== NCU00348 (Pre-mRNA splicing factor) in Neurospora crassa [Q7RZL7] ==

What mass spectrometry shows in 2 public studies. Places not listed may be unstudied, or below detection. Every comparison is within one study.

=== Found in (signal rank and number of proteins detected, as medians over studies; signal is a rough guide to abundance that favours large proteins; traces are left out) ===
• cultured cells; no. 1900 of 2800 (1 study)
• mycelium; no. 2300 of 3600 (1 study)
• conidia; no. 2400 of 3600 (1 study)